**ORM2 (Protein ORM2) in Saccharomyces cerevisiae**

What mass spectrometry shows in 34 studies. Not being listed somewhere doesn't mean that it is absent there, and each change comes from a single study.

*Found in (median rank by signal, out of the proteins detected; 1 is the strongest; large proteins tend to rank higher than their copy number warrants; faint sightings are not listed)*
cultured cells	#1800 of 3800 (27 studies, middle half 1400 to 2100)

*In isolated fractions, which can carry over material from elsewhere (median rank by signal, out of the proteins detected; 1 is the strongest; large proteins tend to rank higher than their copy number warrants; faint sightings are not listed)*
cultured cells, vacuolar membrane	#660 of 2600 (1 study)
cultured cells, 6,000 g pellet	#820 of 4000 (1 study)
cultured cells, 3,000 g pellet	#1100 of 3900 (1 study)
cultured cells, 1,000 g pellet	#1100 of 3900 (1 study)
cultured cells, mitochondria	#1100 of 4100 (1 study)

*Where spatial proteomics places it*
endoplasmic reticulum	yeast cells

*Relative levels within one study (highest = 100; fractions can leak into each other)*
fractions of cultured cells: ER membranes, Rtn1 immunoisolation 100, carbonate-washed membranes 18, crude membranes 9, whole 4
fractions of cultured cells: 6,000 g pellet 100, 3,000 g pellet 87, 1,000 g pellet 76, 12,000 g pellet 46, down to 24,000 g pellet 14

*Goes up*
tunicamycin (4 h) vs untreated [wild-type Saccharomyces cerevisiae cells grown in SCD medium]: 9.1-fold (n=4)
tunicamycin (2 h) vs untreated [wild-type Saccharomyces cerevisiae cells grown in SCD medium]: 2.6-fold (n=4)
rpn4 deletion vs wild type, both untreated [wild-type Saccharomyces cerevisiae cells grown in SCD medium]: 1.9-fold (n=4)
tunicamycin (4 h) vs untreated, in rpn4 deletion cells [wild-type Saccharomyces cerevisiae cells grown in SCD medium]: 3.7-fold (n=4)
ubc4 deletion vs wild type [exponentially growing Saccharomyces cerevisiae W303 cells in YEPD medium at 25 °C]: 1.3-fold (n=3)
2 h glycerol at 37°C vs glucose, wild type [Saccharomyces cerevisiae BY4741 cells]: 2.2-fold (n=4)
8 mM DTT (2 h) vs untreated [whole-cell homogenate of Saccharomyces cerevisiae (strain SSY122) cells grown in SCD medium]: 2.8-fold (n=3)
2 ug/ml tunicamycin (3 h) vs untreated [whole-cell homogenate of Saccharomyces cerevisiae (strain SSY122) cells grown in SCD medium]: 5.3-fold (n=3)

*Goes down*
Hsf1 depletion with Msn2/Msn4 deletion vs control strain, at 42 °C for 30 min [Saccharomyces cerevisiae anchor-away strain cells]: 1.6-fold (n=3)
2 h recovery vs YPE growth, wild type [Saccharomyces cerevisiae cells]: 1.6-fold (n=3)
desiccated and rehydrated soluble fraction vs total lysate [clarified lysate of Saccharomyces cerevisiae BY4742 cells from log-phase culture]: 6.4-fold (n=3)

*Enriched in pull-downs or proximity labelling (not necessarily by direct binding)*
His-Hsc82 pull-down vs untagged strain pull-down [cobalt-affinity pull-downs from UV-irradiated Saccharomyces cerevisiae W303 cells]: quantified only in His-Hsc82 WT (n=3)

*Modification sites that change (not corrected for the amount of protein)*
S15 phosphorylation (Q06144): rapamycin for 1 h vs untreated, in npr1 deletion cells [Saccharomyces cerevisiae cells grown in synthetic dextrose complete medium]: 1.7-fold higher (n=3)
S22 phosphorylation (Q06144): nitrogen starvation vs exponential growth, wild type [Saccharomyces cerevisiae wild-type cells grown in synthetic dextrose complete medium]: 13-fold higher (n=6)
S29 phosphorylation (Q06144): nitrogen starvation vs exponential growth, wild type [Saccharomyces cerevisiae wild-type cells grown in synthetic dextrose complete medium]: 7.4-fold higher (n=6)
S9 phosphorylation (Q06144): rapamycin for 1 h vs untreated, in npr1 deletion cells [Saccharomyces cerevisiae cells grown in synthetic dextrose complete medium]: 1.9-fold higher (n=3)
S9 phosphorylation (Q06144): nitrogen starvation vs exponential growth, wild type [Saccharomyces cerevisiae wild-type cells grown in synthetic dextrose complete medium]: 1.6-fold higher (n=6)
T18 phosphorylation (Q06144): nitrogen starvation vs exponential growth, wild type [Saccharomyces cerevisiae wild-type cells grown in synthetic dextrose complete medium]: 2.5-fold higher (n=6)
T36 phosphorylation (Q06144): rim15 deletion vs wild type, both treated with rapamycin for 1 h [Saccharomyces cerevisiae cells grown in synthetic dextrose complete medium]: 4.8-fold lower (n=3)
T36 phosphorylation (Q06144): rapamycin for 1 h vs untreated, in npr1 deletion cells [Saccharomyces cerevisiae cells grown in synthetic dextrose complete medium]: 1.6-fold higher (n=3)
T36 phosphorylation (Q06144): nitrogen starvation vs exponential growth, wild type [Saccharomyces cerevisiae wild-type cells grown in synthetic dextrose complete medium]: 2.8-fold higher (n=6)